Protein abundance in uninfected tick BME26 embryonic cells (Rhipicephalus microplus), 6 h control (rows 1–194 of 779)

BME26 is an embryonic cell line from the cattle tick Rhipicephalus microplus and is used to study how tick cells respond to tick-borne bacteria. These control cells were given a lysate of uninfected BME26 cells for 6 hours, mirroring how infected cultures were inoculated. Proteins were identified against a database translated from the cell line's own transcriptome.

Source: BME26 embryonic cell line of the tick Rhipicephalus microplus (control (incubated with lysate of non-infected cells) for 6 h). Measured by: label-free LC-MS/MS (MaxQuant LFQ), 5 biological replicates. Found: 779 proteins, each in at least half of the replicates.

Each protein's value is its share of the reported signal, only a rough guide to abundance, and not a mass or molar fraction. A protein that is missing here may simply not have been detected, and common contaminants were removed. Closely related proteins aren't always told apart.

id	protein	amount (%)
BmE26USP-68975ExtractedCDS[Rhipicephalus	translation elongation factor EF-1 alpha/Tu	4.5
BmE26USP-66705ExtractedCDS[Rhipicephalus	Actin-related protein - Arp4p/Act3p	4
BmE26USP-65952ExtractedCDS[Rhipicephalus		3.8
BmE26USP-61824ExtractedCDS[Rhipicephalus	F0F1-type ATP synthase beta subunit	2.7
BmE26USP-66650ExtractedCDS[Rhipicephalus	Unknown product	2.7
BmE26USP-65454ExtractedCDS[Rhipicephalus	Actin-binding cytoskeleton protein filamin - probable fragment	2.5
BmE26USP-48774ExtractedCDS[Rhipicephalus	Histone 2A	2
BmE26USP-69615ExtractedCDS[Rhipicephalus	60 kda heat shock protein	1.8
BmE26USP-69357ExtractedCDS[Rhipicephalus	Alpha tubulin	1.7
BmE26USP-63176ExtractedCDS[Rhipicephalus	Glutamine synthetase	1.4
BmE26USP-63444ExtractedCDS[Rhipicephalus	F0F1-type ATP synthase alpha subunit - probable fragment	1.2
BmE26USP-66489ExtractedCDS[Rhipicephalus	glutathione S-transferase	1.2
BmE26USP-64976ExtractedCDS[Rhipicephalus	Beta tubulin	1.1
BmE26USP-76272ExtractedCDS[Rhipicephalus	heat shock protein partial - probable fragment	1.1
BmE26USP-4746ExtractedCDS[Rhipicephalusm	heat shock cognate 70 isoform 1	0.98
BmE26USP-4337ExtractedCDS[Rhipicephalusm	Aldehyde dehydrogenase	0.96
BmE26USP-73522ExtractedCDS[Rhipicephalus	Calreticulin - signalP detected	0.95
BmE26USP-71576ExtractedCDS[Rhipicephalus	glutathione S-transferase	0.82
BmE26USP-SigP-74241SigPeptidesequence[Rh	cell adhesion molecule - signalP detected	0.77
BmE26USP-70222ExtractedCDS[Rhipicephalus		0.76
BmE26USP-5246ExtractedCDS[Rhipicephalusm	procollagen-proline - signalP detected	0.75
BmE26USP-77950ExtractedCDS[Rhipicephalus	Unknown product	0.72
BmE26USP-75611ExtractedCDS[Rhipicephalus		0.69
BmE26USP-67177ExtractedCDS[Rhipicephalus	transforming growth factor-beta-induced protein ig-h3 - signalP detected	0.67
BmE26USP-68066ExtractedCDS[Rhipicephalus	thioredoxin peroxidase - probable fragment	0.65
BmE26USP-69973ExtractedCDS[Rhipicephalus	RNA-binding protein musashi/mRNA cleavage and polyadenylation factor I complex	0.64
BmE26USP-78158ExtractedCDS[Rhipicephalus	squid - negative regulation of RNA splicing - catalytic step 2 spliceosome - mRNA splicing	0.63
BmE26USP-62169ExtractedCDS[Rhipicephalus	heat shock 70 kDa protein 5 - signalP detected	0.61
BmE26USP-77942ExtractedCDS[Rhipicephalus	alpha-macroglobulin Ixodes scapularis - probable fragment - signalP detected	0.56
BmE26USP-48895ExtractedCDS[Rhipicephalus	NAD-dependent malate dehydrogenase	0.54
BmE26USP-75844ExtractedCDS[Rhipicephalus	low-density lipoprotein receptor domain class a - signalP detected	0.53
BmE26USP-63012ExtractedCDS[Rhipicephalus	Citrate synthase	0.51
BmE26USP-69671ExtractedCDS[Rhipicephalus	molecular chaperones mortalin/pbp74/grp75 hsp70 superfamily	0.49
BmE26USP-77647ExtractedCDS[Rhipicephalus	mitochondrial chaperonin	0.49
BmE26USP-68805ExtractedCDS[Rhipicephalus	lark - precatalytic spliceosome - mRNA splicing	0.48
BmE26USP-69590ExtractedCDS[Rhipicephalus	Aldehyde dehydrogenase	0.47
BmE26USP-57486ExtractedCDS[Rhipicephalus	small heat shock protein ii	0.47
BmE26USP-63641ExtractedCDS[Rhipicephalus	Thioredoxin-dependent peroxide reductase	0.45
BmE26USP-77960ExtractedCDS[Rhipicephalus	Translation initiation factor 5A (eIF-5A)	0.44
BmE26USP-4777ExtractedCDS[Rhipicephalusm	Unknown product	0.44
BmE26USP-3638ExtractedCDS[Rhipicephalusm	Enoyl-CoA hydratase	0.44
BmE26USP-66263ExtractedCDS[Rhipicephalus	TPA_exp: hypothetical secreted protein 1652 - signalP detected	0.43
BmE26USP-65666ExtractedCDS[Rhipicephalus	TPA_exp: hypothetical secreted protein 1652 - probable fragment	0.42
BmE26USP-257ExtractedCDS[Rhipicephalusmi	cathepsin L-like cysteine proteinase B - signalP detected	0.41
BmE26USP-69508ExtractedCDS[Rhipicephalus	complement component 1 q subcomponent binding protein/mrna splicing factor sf2 subunit p32	0.4
BmE26USP-77984ExtractedCDS[Rhipicephalus	Dorsal switch protein 1 - polytene chromosome - negative regulation of antimicrobial humoral response - leg disc development - DNA binding - probable fragment	0.4
BmE26USP-78000ExtractedCDS[Rhipicephalus	Cyclophilin type peptidyl-prolyl cis-trans isomerase	0.39
BmE26USP-76347ExtractedCDS[Rhipicephalus	fatty acid-binding protein fabp	0.39
BmE26USP-64137ExtractedCDS[Rhipicephalus	lethal (2) 37Cc - cellular response to hypoxia - microtubule associated complex - lipid particle - cytoplasm - membrane - instar larval or pupal	0.37
BmE26USP-65437ExtractedCDS[Rhipicephalus	3-hydroxyacyl-CoA dehydrogenase - probable fragment	0.37
BmE26USP-77358ExtractedCDS[Rhipicephalus	Acyl-CoA synthetase - probable fragment	0.37
BmE26USP-66053ExtractedCDS[Rhipicephalus	Unknown product	0.37
BmE26USP-67987ExtractedCDS[Rhipicephalus	Glutamate/leucine/phenylalanine/valine dehydrogenases	0.36
BmE26USP-70702ExtractedCDS[Rhipicephalus	Acetyl-CoA hydrolase	0.35
BmE26USP-76016ExtractedCDS[Rhipicephalus	mitochondrial volatge dependent anion-selective channel partial	0.35
BmE26USP-65268ExtractedCDS[Rhipicephalus	Glyceraldehyde 3-phosphate dehydrogenase	0.35
BmE26USP-74212ExtractedCDS[Rhipicephalus	Formyltetrahydrofolate dehydrogenase - probable fragment	0.34
BmE26USP-175ExtractedCDS[Rhipicephalusmi	nucleolar and coiled-body phosphoprotein 1 - embryonic cranial skeleton morphogenesis - probable fragment - 49 NetOglyc sites	0.33
BmE26USP-76745ExtractedCDS[Rhipicephalus	elongation factor 2-like	0.33
BmE26USP-4475ExtractedCDS[Rhipicephalusm	actin depolymerizing factor	0.32
BmE26USP-69751ExtractedCDS[Rhipicephalus	TPA_exp: hypothetical secreted protein 1652 - signalP detected	0.3
BmE26USP-60833ExtractedCDS[Rhipicephalus	Rho GDP-dissociation inhibitor	0.3
BmE26USP-65997ExtractedCDS[Rhipicephalus	safb-like transcription modulator	0.29
BmE26USP-48654ExtractedCDS[Rhipicephalus	Electron transfer flavoprotein alpha subunit	0.29
BmE26USP-63791ExtractedCDS[Rhipicephalus	processing peptidase beta subunit	0.29
BmE26USP-63412ExtractedCDS[Rhipicephalus	Enolase	0.29
BmE26USP-2300ExtractedCDS[Rhipicephalusm	biotinidase and vanin - signalP detected	0.28
BmE26USP-69043ExtractedCDS[Rhipicephalus	14-3-3 protein zeta multifunctional 14-3-3 family chaperone	0.28
BmE26USP-68668ExtractedCDS[Rhipicephalus	proline and glutamine-rich splicing factor sfpq - 14 NetOglyc sites	0.28
BmE26USP-76269ExtractedCDS[Rhipicephalus	glutamate receptor ionotropic n-methyl d-aspartate-associated protein partial - probable fragment	0.28
BmE26USP-61580ExtractedCDS[Rhipicephalus	THO complex subunit 4 - exon-exon junction complex - nucleolus - catalytic step 2 spliceosome - viral mRNA export from host cell nucleus - positive	0.27
BmE26USP-70664ExtractedCDS[Rhipicephalus	sodium/potassium-transporting ATPase subunit alpha-like	0.27
BmE26USP-3402ExtractedCDS[Rhipicephalusm	Acetyl-CoA acetyltransferase - probable fragment	0.27
BmE26USP-2953ExtractedCDS[Rhipicephalusm	Unknown product	0.26
BmE26USP-SigP-78526SigPeptidesequence[Rh	hypothetical secreted protein 790 - signalP detected	0.25
BmE26USP-69020ExtractedCDS[Rhipicephalus	valosin containing protein - cytosol - cell cycle - DNA repair - cytoplasm - lipid binding - transport	0.25
BmE26USP-67512ExtractedCDS[Rhipicephalus	Short-chain alcohol dehydrogenase/3-hydroxyacyl-CoA dehydrogenase	0.24
BmE26USP-70407ExtractedCDS[Rhipicephalus	acidic ribosomal protein P0	0.23
BmE26USP-64388ExtractedCDS[Rhipicephalus	Dosage compensation complex subunit MLE	0.23
BmE26USP-59029ExtractedCDS[Rhipicephalus	Bifunctional ATP sulfurylase/adenosine 5'-phosphosulfate kinase	0.23
BmE26USP-63530ExtractedCDS[Rhipicephalus	Myosin class I heavy chain - probable fragment	0.23
BmE26USP-76832ExtractedCDS[Rhipicephalus	actin depolymerizing factor	0.23
BmE26USP-380ExtractedCDS[Rhipicephalusmi	Ribosomal protein RPL1/RPL2/RL4L4 - probable fragment	0.23
BmE26USP-72942ExtractedCDS[Rhipicephalus	Succinate dehydrogenase flavoprotein subunit	0.22
BmE26USP-4717ExtractedCDS[Rhipicephalusm	Ras-related protein Rab-7a - phagosome-lysosome fusion - phagosome acidification - phagocytic vesicle - early endosome to late endosome transport -	0.22
BmE26USP-78497ExtractedCDS[Rhipicephalus	Ubiquinol cytochrome c reductase subunit QCR2	0.22
BmE26USP-5435ExtractedCDS[Rhipicephalusm	Prohibitin-like protein	0.21
BmE26USP-2191ExtractedCDS[Rhipicephalusm	Unknown product	0.21
BmE26USP-SigP-23415SigPeptidesequence[Rh	Maltase glucoamylase - probable fragment - signalP detected	0.21
BmE26USP-66329ExtractedCDS[Rhipicephalus	Calponin	0.21
BmE26USP-73597ExtractedCDS[Rhipicephalus	Flavonol reductase/cinnamoyl-CoA reductase	0.21
BmE26USP-75222ExtractedCDS[Rhipicephalus	Alpha tubulin	0.2
BmE26USP-65309ExtractedCDS[Rhipicephalus	60S acidic ribosomal protein P1	0.2
BmE26USP-68303ExtractedCDS[Rhipicephalus	Conserved secreted protein precursor - signalP detected	0.2
BmE26USP-5160ExtractedCDS[Rhipicephalusm	paxillin partial - probable fragment - 19 NetOglyc sites	0.2
BmE26USP-61910ExtractedCDS[Rhipicephalus	Predicted quinone oxidoreductase	0.2
BmE26USP-48814ExtractedCDS[Rhipicephalus	elongation factor tu culex quinquefasciatus elongation factor tu	0.2
BmE26USP-68064ExtractedCDS[Rhipicephalus	tick transposon - probable fragment	0.2
BmE26USP-74199ExtractedCDS[Rhipicephalus	Polypyrimidine tract-binding protein - probable fragment	0.2
BmE26USP-65964ExtractedCDS[Rhipicephalus	histone 1	0.19
BmE26USP-62876ExtractedCDS[Rhipicephalus	Unknown product	0.19
BmE26USP-74957ExtractedCDS[Rhipicephalus	G protein beta subunit-like protein	0.19
BmE26USP-77600ExtractedCDS[Rhipicephalus	RNA-binding protein musashi/mRNA cleavage and polyadenylation factor I complex	0.19
BmE26USP-5023ExtractedCDS[Rhipicephalusm	Serpin - signalP detected	0.19
BmE26USP-4260ExtractedCDS[Rhipicephalusm	Guanine nucleotide-binding protein subunit beta-1 - regulation of oviposition - negative regulation of locomotion - embryo development - signal	0.19
BmE26USP-75384ExtractedCDS[Rhipicephalus	Ca2+-binding actin-bundling protein (actinin) alpha chain (EF-Hand protein superfamily)	0.19
BmE26USP-68925ExtractedCDS[Rhipicephalus	Hypothetical protein partial	0.18
BmE26USP-23232ExtractedCDS[Rhipicephalus	Phosphoenolpyruvate carboxykinase	0.18
BmE26USP-64852ExtractedCDS[Rhipicephalus	ATP synthase D chain	0.18
BmE26USP-61517ExtractedCDS[Rhipicephalus	Bicoid mRNA stability factor - probable fragment	0.18
BmE26USP-63472ExtractedCDS[Rhipicephalus	Beta-N-acetylhexosaminidase - signalP detected	0.17
BmE26USP-5157ExtractedCDS[Rhipicephalusm	Aspartate aminotransferase/Glutamic oxaloacetic transaminase AAT2/GOT1	0.17
BmE26USP-66960ExtractedCDS[Rhipicephalus	Profilin binds actin monomers	0.17
BmE26USP-69435ExtractedCDS[Rhipicephalus	tropomyosin	0.17
BmE26USP-67276ExtractedCDS[Rhipicephalus	Septins (P-loop GTPases)	0.17
BmE26USP-69483ExtractedCDS[Rhipicephalus	glutathione S-transferase	0.17
BmE26USP-61911ExtractedCDS[Rhipicephalus	Transketolase	0.17
BmE26USP-65983ExtractedCDS[Rhipicephalus	GTPase Ran/TC4/GSP1 (nuclear protein transport pathway) small G protein superfamily	0.17
BmE26USP-68653ExtractedCDS[Rhipicephalus	Acetylornithine aminotransferase	0.17
BmE26USP-78029ExtractedCDS[Rhipicephalus	RNA-binding protein 4 - circadian regulation of translation - pre-mRNA intronic pyrimidine-rich binding - pre-mRNA intronic binding - - probable fragment	0.16
BmE26USP-64886ExtractedCDS[Rhipicephalus	Mitochondrial F1F0-ATP synthase subunit OSCP/ATP5	0.16
BmE26USP-75804ExtractedCDS[Rhipicephalus	K-homology type RNA binding - probable fragment	0.16
BmE26USP-2784ExtractedCDS[Rhipicephalusm	multifunctional chaperone 14-3-3 family	0.16
BmE26USP-76927ExtractedCDS[Rhipicephalus	zinc finger ccch domain-containing protein 11a partial	0.16
BmE26USP-74355ExtractedCDS[Rhipicephalus	Beta-galactosidase	0.16
BmE26USP-74722ExtractedCDS[Rhipicephalus	3-oxoacyl CoA thiolase	0.16
BmE26USP-66493ExtractedCDS[Rhipicephalus	Hypothetical protein partial - probable fragment	0.16
BmE26USP-2159ExtractedCDS[Rhipicephalusm	Vesicle coat protein clathrin heavy chain	0.16
BmE26USP-71349ExtractedCDS[Rhipicephalus	Beta-spectrin - probable fragment	0.16
BmE26USP-SigP-26017SigPeptidesequence[Rh	Palmitoyl protein thioesterase	0.16
BmE26USP-4325ExtractedCDS[Rhipicephalusm	Isovaleryl-CoA dehydrogenase	0.16
BmE26USP-6025ExtractedCDS[Rhipicephalusm	Prohibitins and stomatins of the PID superfamily	0.16
BmE26USP-52462ExtractedCDS[Rhipicephalus	procollagen-proline - signalP detected	0.15
BmE26USP-75529ExtractedCDS[Rhipicephalus	Hypothetical protein	0.15
BmE26USP-72023ExtractedCDS[Rhipicephalus	Annexin - probable fragment - 29 NetOglyc sites	0.15
BmE26USP-2173ExtractedCDS[Rhipicephalusm	transformation upregulated nuclear protein Ixodes scapularis - probable fragment	0.15
BmE26USP-73524ExtractedCDS[Rhipicephalus	Hypothetical protein	0.14
BmE26USP-66817ExtractedCDS[Rhipicephalus		0.14
BmE26USP-68479ExtractedCDS[Rhipicephalus	Fructose-biphosphate aldolase	0.14
BmE26USP-22990ExtractedCDS[Rhipicephalus	Vacuolar H+-ATPase V1 sector subunit A	0.14
BmE26USP-66155ExtractedCDS[Rhipicephalus	amby-am-2533 superoxide dismutase cu-zn	0.14
BmE26USP-66480ExtractedCDS[Rhipicephalus	scf ubiquitin ligase rbx1 component	0.14
BmE26USP-78426ExtractedCDS[Rhipicephalus	ATP-dependent RNA helicase - probable fragment	0.14
BmE26USP-67405ExtractedCDS[Rhipicephalus	potassium channel tetramerisation domain protein	0.13
BmE26USP-64764ExtractedCDS[Rhipicephalus	Scaffold/matrix specific factor hnRNP-U/SAF-A contains SPRY domain - probable fragment	0.13
BmE26USP-70602ExtractedCDS[Rhipicephalus	Trypsin - probable fragment - signalP detected	0.13
BmE26USP-77970ExtractedCDS[Rhipicephalus	Actin-related protein - Arp4p/Act3p	0.13
BmE26USP-61643ExtractedCDS[Rhipicephalus	chromobox 1 - histone methyltransferase binding - negative regulation of transcription	0.13
BmE26USP-63873ExtractedCDS[Rhipicephalus	Guanine nucleotide-binding protein-like 1 - ribosome biogenesis - signal transduction - cellular response to DNA damage stimulus - GTP catabolic	0.13
BmE26USP-71675ExtractedCDS[Rhipicephalus	tick transposon - signalP detected	0.13
BmE26USP-68605ExtractedCDS[Rhipicephalus	3-hydroxyacyl-CoA dehydrogenase	0.13
BmE26USP-66304ExtractedCDS[Rhipicephalus	Glyoxylate/hydroxypyruvate reductase (D-isomer-specific 2-hydroxy acid dehydrogenase superfamily)	0.12
BmE26USP-4783ExtractedCDS[Rhipicephalusm	60S ribosomal protein L5	0.12
BmE26USP-66363ExtractedCDS[Rhipicephalus	3-oxoacyl CoA thiolase	0.12
BmE26USP-63403ExtractedCDS[Rhipicephalus	calmodulin	0.12
BmE26USP-4445ExtractedCDS[Rhipicephalusm	Nidogen - probable fragment - signalP detected	0.12
BmE26USP-60609ExtractedCDS[Rhipicephalus	Lysosomal & prostatic acid phosphatases - signalP detected	0.12
BmE26USP-2836ExtractedCDS[Rhipicephalusm	Acyl-CoA synthetase - probable fragment	0.12
BmE26USP-61485ExtractedCDS[Rhipicephalus	protein phosphatase 1 catalytic subunit beta isoform 1	0.12
BmE26USP-1465ExtractedCDS[Rhipicephalusm	Unknown product	0.12
BmE26USP-74024ExtractedCDS[Rhipicephalus	phospholipase a2 precursor - probable fragment	0.12
BmE26USP-65553ExtractedCDS[Rhipicephalus	Vacuolar H+-ATPase V1 sector subunit B	0.11
BmE26USP-4271ExtractedCDS[Rhipicephalusm	programmed cell death 6-interacting protein partial - probable fragment - 15 NetOglyc sites	0.11
BmE26USP-69054ExtractedCDS[Rhipicephalus	Fumarase	0.11
BmE26USP-26226ExtractedCDS[Rhipicephalus	Multidrug/pheromone exporter ABC superfamily - probable fragment	0.11
BmE26USP-63528ExtractedCDS[Rhipicephalus	Translation elongation factor EF-1 gamma - probable fragment	0.11
BmE26USP-23347ExtractedCDS[Rhipicephalus	F0F1-type ATP synthase alpha subunit - probable fragment	0.11
BmE26USP-27100ExtractedCDS[Rhipicephalus	GDP-mannose pyrophosphorylase	0.11
BmE26USP-76711ExtractedCDS[Rhipicephalus	Hypothetical protein	0.11
BmE26USP-72971ExtractedCDS[Rhipicephalus	splicing factor proline- and glutamine-rich	0.1
BmE26USP-7932ExtractedCDS[Rhipicephalusm	Isocitrate dehydrogenase gamma subunit	0.1
BmE26USP-78600ExtractedCDS[Rhipicephalus	40S ribosomal protein S7	0.1
BmE26USP-483ExtractedCDS[Rhipicephalusmi	40S ribosomal protein S2	0.1
BmE26USP-76084ExtractedCDS[Rhipicephalus	Enoyl-CoA hydratase	0.1
BmE26USP-SigP-61467SigPeptidesequence[Rh	similar to thioredoxin peroxidase - signalP detected	0.1
BmE26USP-78591ExtractedCDS[Rhipicephalus	ATP-dependent RNA helicase	0.1
BmE26USP-42000ExtractedCDS[Rhipicephalus	hypothetical protein partial	0.1
BmE26USP-64365ExtractedCDS[Rhipicephalus	Enoyl-CoA hydratase	0.099
BmE26USP-4447ExtractedCDS[Rhipicephalusm	Reticulocalbin calumenin DNA supercoiling factor - signalP detected	0.099
BmE26USP-64004ExtractedCDS[Rhipicephalus	cathepsin f-like cysteine protease - signalP detected	0.098
BmE26USP-7897ExtractedCDS[Rhipicephalusm	6-phosphogluconate dehydrogenase	0.097
BmE26USP-67235ExtractedCDS[Rhipicephalus	Mitochondrial F1F0-ATP synthase subunit b/ATP4	0.097
BmE26USP-76677ExtractedCDS[Rhipicephalus	alternative splicing factor srp20/9g8 rrm superfamily partial	0.097
BmE26USP-67674ExtractedCDS[Rhipicephalus	40S ribosomal protein SA (P40)/Laminin receptor 1	0.096
BmE26USP-74599ExtractedCDS[Rhipicephalus	40s ribosomal protein s10	0.096
BmE26USP-SigP-63089SigPeptidesequence[Rh	Conserved secreted protein precursor - signalP detected	0.095
BmE26USP-69712ExtractedCDS[Rhipicephalus	hu li tai shao - axon guidance - photoreceptor cell axon guidance - adult somatic muscle development - sarcomere organization - lipid particle -	0.095
BmE26USP-67745ExtractedCDS[Rhipicephalus	hypothetical secreted protein 790 - signalP detected	0.093
BmE26USP-65963ExtractedCDS[Rhipicephalus	histone 1	0.092
BmE26USP-76952ExtractedCDS[Rhipicephalus	Hemolectin - hemolymph coagulation - chitin binding - cell adhesion - chitin metabolic process - wound healing - melanization defense response	0.092
BmE26USP-63408ExtractedCDS[Rhipicephalus	Dihydrolipoamide acetyltransferase - probable fragment	0.092
BmE26USP-66833ExtractedCDS[Rhipicephalus	hydroxysteroid dehydrogenase-like protein 2 partial	0.09
BmE26USP-67909ExtractedCDS[Rhipicephalus	Protein DEK - regulation of double-strand break repair via nonhomologous end joining - regulation of double-strand break repair - histone binding -	0.089
BmE26USP-SigP-70230SigPeptidesequence[Rh	cell adhesion molecule - probable fragment - signalP detected	0.089

The most abundant proteins are those expected of a growing cultured cell: translation elongation factor 1 alpha, an actin-family protein, ATP synthase subunits, histone H2A, tubulins and the chaperones HSP60 and HSC70. Protein names come from automated annotation of tick transcripts, so some are only broad family or domain labels.